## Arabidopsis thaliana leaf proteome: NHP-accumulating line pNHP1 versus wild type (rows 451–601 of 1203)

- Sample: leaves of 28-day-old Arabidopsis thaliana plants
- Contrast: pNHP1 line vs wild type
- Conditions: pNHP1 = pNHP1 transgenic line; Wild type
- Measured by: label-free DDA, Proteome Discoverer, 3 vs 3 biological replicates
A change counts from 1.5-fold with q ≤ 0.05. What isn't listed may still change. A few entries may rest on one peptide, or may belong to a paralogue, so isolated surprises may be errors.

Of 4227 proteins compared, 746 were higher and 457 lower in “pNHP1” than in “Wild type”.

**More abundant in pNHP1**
- At1g11330 G-type lectin S-receptor-like serine/threonine-protein kinase At1g11330 [Q9SXB8]; 3.1x, 3/3 agree
- FACE1 CAAX prenyl protease 1 homolog [Q8RX88]; 3.1x, 2/2 agree
- ECA3 Calcium-transporting ATPase 3, endoplasmic reticulum-type [Q9SY55]; 3.1x, 3/3 agree
- CRK11 Cysteine-rich receptor-like protein kinase 11 [Q9ZP16]; 3x, 3/3 agree
- PUMP5 Mitochondrial uncoupling protein 5 [Q9SJY5]; 3x, 3/3 agree
- At1g59960 NAD(P)-linked oxidoreductase superfamily protein [AT1G59960]; 3x, 3/3 agree
- At1g33610 Leucine-rich repeat (LRR) family protein [AT1G33610]; 3x, 3/3 agree
- PDIL1-3 Protein disulfide isomerase-like 1-3 [Q8VX13]; 3x, 3/3 agree
- CK1 Probable choline kinase 1 [Q9M9H6]; 3x, 3/3 agree
- CML12 Calmodulin-like protein 12 [P25071]; 3x, 3/3 agree
- AMC1 Metacaspase-1 [Q7XJE6]; 3x, 3/3 agree
- At4g04320 Malonyl-CoA decarboxylase family protein [AT4G04320]; 3x, 3/3 agree
- WAK3 Wall-associated receptor kinase 3 [Q9LMN8]; 3x, 3/3 agree
- CALS10 Callose synthase 10 [Q9SJM0]; 3x, 3/3 agree
- CRK9 Putative cysteine-rich receptor-like protein kinase 9 [O65469]; 3x, 3/3 agree
- PER37 Peroxidase 37 [Q9LDN9]; 2.9x, 3/3 agree
- At5g23890 GPI-anchored adhesin-like protein [AT5G23890]; 2.9x, 3/3 agree
- CRRSP55 Cysteine-rich repeat secretory protein 55 [Q9LV60]; 2.9x, 3/3 agree
- HEXO1 Beta-hexosaminidase 1 [A7WM73]; 2.9x, 3/3 agree
- At3g46100 Histidine--tRNA ligase, chloroplastic/mitochondrial [O82413]; 2.9x, 3/3 agree
- At3g07570 Cytochrome b561 and DOMON domain-containing protein At3g07570 [Q0WRW8]; 2.9x, 3/3 agree
- At4g34150 At4g34150 [AT4G34150]; 2.9x, 3/3 agree
- At4g19880 Glutathione S-transferase family protein [AT4G19880]; 2.9x, 3/3 agree
- At2g40600 Appr-1-p processing enzyme family protein [AT2G40600]; 2.9x, 3/3 agree
- CFIS2 Pre-mRNA cleavage factor Im 25 kDa subunit 2 [Q8GXS3]; 2.9x, 3/3 agree
- PME12 Probable pectinesterase/pectinesterase inhibitor 12 [O48711]; 2.8x, 3/3 agree
- At3g14620 Putative cytochrome P450 [AT3G14620]; 2.8x, 3/3 agree
- UGE1 Bifunctional UDP-glucose 4-epimerase and UDP-xylose 4-epimerase 1 [Q42605]; 2.8x, 3/3 agree
- PDIL1-1 Protein disulfide isomerase-like 1-1 [Q9XI01]; 2.8x, 3/3 agree
- PLDGAMMA1 Phospholipase D gamma 1 [Q9T053]; 2.8x, 3/3 agree
- PUX2 Plant UBX domain-containing protein 2 [Q9ZU93]; 2.8x, 3/3 agree
- At2g45070 Protein transport protein Sec61 subunit beta [P38389]; 2.8x, 3/3 agree
- At1g31130 F28K20.6 protein [AT1G31130]; 2.8x, 3/3 agree
- At1g05270 (thale cress) hypothetical protein [AT1G05270]; 2.8x, 3/3 agree
- HSP90-5 Heat shock protein 90-5, chloroplastic [Q9SIF2]; 2.8x, 3/3 agree
- ACA10 Calcium-transporting ATPase 10, plasma membrane-type [Q9SZR1]; 2.8x, 3/3 agree
- PHOS34 Universal stress protein PHOS34 [Q8L4N1]; 2.8x, 3/3 agree
- atpH ATP synthase subunit c, chloroplastic [P56760]; 2.8x, 3/3 agree
- GSTF2 Glutathione S-transferase F2 [P46422]; 2.8x, 3/3 agree
- AT5G62720; 2.8x, 3/3 agree
- CSD3 Superoxide dismutase [Cu-Zn] 3 [Q9FK60]; 2.7x, 3/3 agree
- At1g20760 Calcium-binding EF hand family protein [AT1G20760]; 2.7x, 3/3 agree
- PPI1 Proton pump-interactor 1 [O23144]; 2.7x, 3/3 agree
- RGLG4 E3 ubiquitin-protein ligase RGLG4 [Q9SAL0]; 2.7x, 3/3 agree
- At1g65220 ARM repeat superfamily protein [AT1G65220]; 2.7x, 3/3 agree
- At5g51830 Probable fructokinase-7 [Q9FLH8]; 2.7x, 3/3 agree
- GFAT1 Glutamine--fructose-6-phosphate aminotransferase [isomerizing] 1 [Q9LIP9]; 2.7x, 3/3 agree
- At1g52780 Protein of unknown function (DUF2921) [AT1G52780]; 2.7x, 3/3 agree
- TPK1 Thiamine pyrophosphokinase 1 [B9DGU7]; 2.7x, 3/3 agree
- WAKL9 Wall-associated receptor kinase-like 9 [Q9C9L5]; 2.7x, 3/3 agree
- At5g59610 Chaperone DnaJ-domain superfamily protein [AT5G59610]; 2.7x, 3/3 agree
- ACO4 1-aminocyclopropane-1-carboxylate oxidase 4 [Q06588]; 2.7x, 3/3 agree
- LOX1 Linoleate 9S-lipoxygenase 1 [Q06327]; 2.7x, 3/3 agree
- SIRB Sirohydrochlorin ferrochelatase, chloroplastic [Q84JH7]; 2.7x, 3/3 agree
- HOS1 E3 ubiquitin-protein ligase HOS1 [Q84JU6]; 2.7x, 3/3 agree
- AT3G07720; 2.6x, 3/3 agree
- RH14 DEAD-box ATP-dependent RNA helicase 14 [Q8H136]; 2.6x, 3/3 agree
- ALIS1 ALA-interacting subunit 1 [Q9LTW0]; 2.6x, 3/3 agree
- UGT92A1 UDP-glycosyltransferase 92A1 [Q9LXV0]; 2.6x, 3/3 agree
- CDC48A Cell division control protein 48 homolog A [P54609]; 2.6x, 3/3 agree
- SDR4 Short-chain dehydrogenase reductase 4 [F4J2Z7]; 2.6x, 3/3 agree
- BIR2 Inactive LRR receptor-like serine/threonine-protein kinase BIR2 [Q9LSI9]; 2.6x, 3/3 agree
- KING1 SNF1-related protein kinase regulatory subunit gamma-1 [Q8LBB2]; 2.6x, 3/3 agree
- SSL12 Protein STRICTOSIDINE SYNTHASE-LIKE 12 [P94111]; 2.6x, 3/3 agree
- At4g33360 NAD(P)-binding Rossmann-fold superfamily protein [AT4G33360]; 2.6x, 3/3 agree
- ACA2 Calcium-transporting ATPase 2, plasma membrane-type [O81108]; 2.6x, 3/3 agree
- PCBER1 Phenylcoumaran benzylic ether reductase 1 [Q9T030]; 2.6x, 3/3 agree
- At5g53330 Proline-rich cell wall protein-like [AT5G53330]; 2.6x, 3/3 agree
- At1g64710 Alcohol dehydrogenase-like 4 [Q8VZ49]; 2.6x, 3/3 agree
- AOC3 Allene oxide cyclase 3, chloroplastic [Q9LS01]; 2.5x, 3/3 agree
- AED1 Aspartyl protease AED1 [Q9LEW3]; 2.5x, 3/3 agree
- ILK1 Integrin-linked protein kinase 1 [F4IS56]; 2.5x, 3/3 agree
- FKBP62 Peptidyl-prolyl cis-trans isomerase FKBP62 [Q38931]; 2.5x, 3/3 agree
- PRP8A Pre-mRNA-processing-splicing factor 8A [Q9SSD2]; 2.5x, 3/3 agree
- CPK3 Calcium-dependent protein kinase 3 [Q42479]; 2.5x, 3/3 agree
- At5g65950 FUNCTIONS IN: molecular_function unknown [AT5G65950]; 2.5x, 3/3 agree

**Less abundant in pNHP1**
- At5g64460 Phosphoglycerate mutase-like protein 1 [Q9FGF0]; 1.8x, 3/3 agree
- ENODL9 Early nodulin-like protein 9 [Q9LJU1]; 1.8x, 3/3 agree
- FKBP18 Peptidyl-prolyl cis-trans isomerase FKBP18, chloroplastic [Q9LM71]; 1.8x, 3/3 agree
- STR16 Thiosulfate sulfurtransferase 16, chloroplastic [Q39129]; 1.8x, 3/3 agree
- DGR2 Protein DUF642 L-GALACTONO-1,4-LACTONE-RESPONSIVE GENE 2 [Q94F20]; 1.8x, 3/3 agree
- YKT61 VAMP-like protein YKT61 [Q9ZRD6]; 1.8x, 3/3 agree
- LHCA6 Photosystem I chlorophyll a/b-binding protein 6, chloroplastic [Q8LCQ4]; 1.8x, 3/3 agree
- FLA13 Fasciclin-like arabinogalactan protein 13 [Q9FFH6]; 1.8x, 3/3 agree
- HEXO3 Beta-hexosaminidase 3 [Q8L7S6]; 1.8x, 3/3 agree
- At1g09490 NAD-dependent epimerase/dehydratase domain-containing protein [AT1G09490]; 1.8x, 3/3 agree
- BFRUCT3 Acid beta-fructofuranosidase 3, vacuolar [Q43348]; 1.8x, 3/3 agree
- At5g02160 (thale cress) hypothetical protein [AT5G02160]; 1.8x, 3/3 agree
- ISPH 4-hydroxy-3-methylbut-2-enyl diphosphate reductase, chloroplastic [Q94B35]; 1.8x, 3/3 agree
- ZFN1 Zinc finger CCCH domain-containing protein 33 [Q8GXX7]; 1.8x, 3/3 agree
- At4g39970 Haloacid dehalogenase-like hydrolase domain-containing protein At4g39970 [Q680K2]; 1.8x, 3/3 agree
- LTPG11 Non-specific lipid transfer protein GPI-anchored 11 [Q9ZQI8]; 1.8x, 3/3 agree
- At4g12310 CYP706A5 [AT4G12310]; 1.8x, 3/3 agree
- psaC Photosystem I iron-sulfur center [P62090]; 1.8x, 3/3 agree
- AOR NADPH-dependent alkenal/one oxidoreductase, chloroplastic [Q9ZUC1]; 1.8x, 3/3 agree
- At5g27290 Stress regulated protein [AT5G27290]; 1.8x, 3/3 agree
- At3g17930 DAC [AT3G17930]; 1.8x, 3/3 agree
- RPL17 Large ribosomal subunit protein bL17c [Q9M385]; 1.8x, 3/3 agree
- ESM1 GDSL esterase/lipase ESM1 [Q9LJG3]; 1.8x, 3/3 agree
- PAP8 Probable plastid-lipid-associated protein 8, chloroplastic [Q941D3]; 1.8x, 3/3 agree
- THIC Phosphomethylpyrimidine synthase, chloroplastic [O82392]; 1.8x, 3/3 agree
- UGT87A1 UDP-glycosyltransferase 87A1 [O64732]; 1.8x, 3/3 agree
- FLA8 Fasciclin-like arabinogalactan protein 8 [O22126]; 1.8x, 3/3 agree
- PIP1-5 Probable aquaporin PIP1-5 [Q8LAA6]; 1.8x, 3/3 agree
- FLA2 Fasciclin-like arabinogalactan protein 2 [Q9SU13]; 1.8x, 3/3 agree
- MES3 Methylesterase 3 [O80477]; 1.8x, 3/3 agree
- AT3G23700; 1.8x, 3/3 agree
- TIC62 Protein TIC 62, chloroplastic [Q8H0U5]; 1.8x, 3/3 agree
- PES1 Phytyl ester synthase 1, chloroplastic [Q9ZVN2]; 1.8x, 3/3 agree
- At4g27390 Uncharacterized protein AT4g27390 [AT4G27390]; 1.8x, 3/3 agree
- CAS Calcium sensing receptor, chloroplastic [Q9FN48]; 1.8x, 3/3 agree
- At3g56130 Lipoyl-binding domain-containing protein [AT3G56130]; 1.8x, 3/3 agree
- SQD2 Sulfoquinovosyl transferase SQD2 [Q8S4F6]; 1.8x, 3/3 agree
- ABCI8 Iron-sulfur cluster assembly SufBD family protein ABCI8, chloroplastic [Q9ZS97]; 1.8x, 3/3 agree
- LRX5 Leucine-rich repeat extensin-like protein 5 [Q9SN46]; 1.8x, 3/3 agree
- CuAOalpha2 Amine oxidase [copper-containing] alpha 2, peroxisomal [F4IAX0]; 1.8x, 3/3 agree
- RALF23 Rapid alkalinization factor 23 [Q9LUS7]; 1.8x, 3/3 agree
- At3g01060 Lysine-tRNA ligase [AT3G01060]; 1.8x, 3/3 agree
- At4g37300 (thale cress) hypothetical protein [AT4G37300]; 1.8x, 3/3 agree
- ndhJ NAD(P)H-quinone oxidoreductase subunit J, chloroplastic [P56754]; 1.8x, 3/3 agree
- HMT-2 Homocysteine S-methyltransferase 2 [Q9M1W4]; 1.8x, 3/3 agree
- LQY1 Protein disulfide-isomerase LQY1, chloroplastic [Q8GSJ6]; 1.7x, 3/3 agree
- CSP41A Chloroplast stem-loop binding protein of 41 kDa a, chloroplastic [Q9LYA9]; 1.7x, 3/3 agree
- AOC1 Allene oxide cyclase 1, chloroplastic [Q9LS03]; 1.7x, 3/3 agree
- SKL1 Probable inactive shikimate kinase like 1, chloroplastic [Q9LW20]; 1.7x, 3/3 agree
- ENODL19 Early nodulin-like protein 19 [Q9STZ8]; 1.7x, 3/3 agree
- TET3 Tetraspanin-3 [Q9M1E7]; 1.7x, 3/3 agree
- PNSB2 Photosynthetic NDH subunit of subcomplex B 2, chloroplastic [Q94AQ8]; 1.7x, 3/3 agree
- TCX7 Protein tesmin/TSO1-like CXC 7 [F4JY84]; 1.7x, 3/3 agree
- AT2G04039 unknown protein; 1.7x, 3/3 agree
- At5g35970 P-loop containing nucleoside triphosphate hydrolases superfamily protein [AT5G35970]; 1.7x, 3/3 agree
- HCF101 Fe-S cluster assembly factor HCF101, chloroplastic [Q6STH5]; 1.7x, 3/3 agree
- OSM34 Osmotin-like protein OSM34 [P50700]; 1.7x, 3/3 agree
- At2g16710 Iron-sulfur assembly protein IscA-like 1, mitochondrial [Q8LBM4]; 1.7x, 3/3 agree
- GGH2 Gamma-glutamyl hydrolase 2 [O65355]; 1.7x, 3/3 agree
- SECE1 Preprotein translocase subunit SECE1 [O23342]; 1.7x, 3/3 agree
- PDH-E1 ALPHA Pyruvate dehydrogenase E1 component subunit alpha-3, chloroplastic [O24457]; 1.7x, 3/3 agree
- TAT Tyrosine aminotransferase [Q9LVY1]; 1.7x, 3/3 agree
- ARC5 Dynamin-like protein ARC5 [Q84N64]; 1.7x, 3/3 agree
- At1g52510 Alpha/beta-Hydrolases superfamily protein [AT1G52510]; 1.7x, 3/3 agree
- CFBP1 Fructose-1,6-bisphosphatase 1, chloroplastic [P25851]; 1.7x, 3/3 agree
- CYP79F1 Dihomomethionine N-hydroxylase [Q949U1]; 1.7x, 3/3 agree
- atpI ATP synthase subunit a, chloroplastic [P56758]; 1.7x, 3/3 agree
- AAE7 Acetate/butyrate--CoA ligase AAE7, peroxisomal [Q8VZF1]; 1.7x, 3/3 agree
- At1g09310 T31J12.3 protein [AT1G09310]; 1.7x, 3/3 agree
- AT1G51400; 1.7x, 3/3 agree
- CURT1A Protein CURVATURE THYLAKOID 1A, chloroplastic [O04616]; 1.7x, 3/3 agree
- At5g11420 BIIDXI-like protein At5g11420 [Q9LYE7]; 1.7x, 3/3 agree
- At1g30910 MOSC domain-containing protein [AT1G30910]; 1.7x, 3/3 agree
- ABCI7 Protein ABCI7, chloroplastic [Q9LQK7]; 1.7x, 3/3 agree
- ADF2 Actin-depolymerizing factor 2 [Q39251]; 1.7x, 3/3 agree